Title: ROCK2 (Rho-associated protein kinase 2), Equus caballus

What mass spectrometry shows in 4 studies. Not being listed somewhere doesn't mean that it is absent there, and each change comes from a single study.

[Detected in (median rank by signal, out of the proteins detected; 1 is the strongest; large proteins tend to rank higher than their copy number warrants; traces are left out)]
- right ventricle	#1400 of 4600 (1 study)
- right atrium	#1500 of 4800 (1 study)
- deep digital flexor tendon	#1400 of 3900 (1 study)
- superficial digital flexor tendon	#1500 of 4600 (1 study)
- common digital extensor tendon	#1400 of 3800 (1 study)
- left ventricle	#1600 of 4500 (1 study)
- left atrium	#1600 of 4500 (1 study)
- myofibroblasts	#1400 of 3200 (1 study)
- articular cartilage	#1800 of 3000 (1 study)